Mob1b MOB kinase activator 1B, Rattus norvegicus

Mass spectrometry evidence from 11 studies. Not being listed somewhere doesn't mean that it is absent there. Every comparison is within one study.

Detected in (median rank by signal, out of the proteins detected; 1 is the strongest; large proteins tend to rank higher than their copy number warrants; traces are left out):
INS-1E cells	rank 1400 of 10000 (1 study)
spermatids	rank 1400 of 4200 (1 study)
spermatocytes	rank 1700 of 4300 (1 study)
Sertoli cells	rank 2000 of 4400 (1 study)
heart left ventricle	rank 2000 of 3600 (2 studies, 1600 to 2400)
R28 cells	rank 2500 of 4200 (1 study)
heart	rank 3600 of 6700 (1 study)
neurointermediate lobe of pituitary	rank 3800 of 7400 (2 studies, 3300 to 4300)
bone marrow mesenchymal stromal cells	rank 4000 of 7300 (1 study)

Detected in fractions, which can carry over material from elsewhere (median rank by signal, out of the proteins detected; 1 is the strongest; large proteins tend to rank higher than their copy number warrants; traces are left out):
INS-1E cells, cytoplasm	rank 630 of 6800 (1 study)

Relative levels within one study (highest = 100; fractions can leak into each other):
fractions of INS-1E cells: cytoplasm 100, whole 27, nucleus 4, membranes 2

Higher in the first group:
hearts of young Sprague-Dawley rats, males and females pooled; doxorubicin vs saline: 1.7× (n=6)

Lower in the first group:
membrane-enriched fraction of rat L6 myoblast cell line differentiated into myotubes; 3 days of differentiation vs undifferentiated myoblasts: 1.4× (n=3)
membrane-enriched fraction of rat L6 myoblast cell line differentiated into myotubes; 7-day myotubes vs undifferentiated myoblasts: 1.5× (n=3)

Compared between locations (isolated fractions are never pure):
Rattus norvegicus INS-1E cells; cytoplasm vs total lysate: 2.6× higher (n=3)
Rattus norvegicus INS-1E cells; membrane fraction vs total lysate: 16× lower (n=3)
Rattus norvegicus INS-1E cells; nucleus vs total lysate: 7.2× lower (n=3)